Title: BT_4041, DUF349 domain-containing protein, Bacteroides thetaiotaomicron

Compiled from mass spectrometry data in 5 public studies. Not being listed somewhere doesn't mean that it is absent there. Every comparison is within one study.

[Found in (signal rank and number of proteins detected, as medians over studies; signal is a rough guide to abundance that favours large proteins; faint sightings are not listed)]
- cultured cells (Bacteroides thetaiotaomicron with Agathobacter rectalis)  #150 of 2000 (1 study)
- cultured cells  #170 of 1900 (4 studies, 130 to 460)

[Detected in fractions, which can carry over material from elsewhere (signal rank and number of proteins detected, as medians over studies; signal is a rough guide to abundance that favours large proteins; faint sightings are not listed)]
- cultured cells, membranes  #870 of 3200 (1 study)

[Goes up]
- Bacteroides thetaiotaomicron VPI-5482 cultures in minimal medium; mucin vs glucose as sole carbon source: 1.7-fold (n=3)
- Bacteroides thetaiotaomicron VPI-5482 cultures in minimal medium; soy protein vs glucose as sole carbon source: 1.5-fold (n=3)